**12-oxo-LTB4**

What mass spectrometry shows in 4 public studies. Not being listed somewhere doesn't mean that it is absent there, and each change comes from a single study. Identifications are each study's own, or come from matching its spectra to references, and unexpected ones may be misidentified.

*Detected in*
blood serum (Mus musculus) — 2 studies
blood serum (Homo sapiens) — 1 study
blood plasma (Rattus norvegicus) — 1 study

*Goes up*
EPA-FFA vs control diet [blood plasma of male F344 Pirc rats]: 2.9x (n=7)
low-dose TP-252 vs control diet [blood plasma of male F344 Pirc rats]: 5x (n=7)
high-dose TP-252 vs control diet [blood plasma of male F344 Pirc rats]: 9x (n=7)
high-dose TP-252 plus naproxen vs control diet [blood plasma of male F344 Pirc rats]: 7.3x (n=7)
early disseminated Lyme disease vs healthy controls [serum from people]: 5.5x (n=176)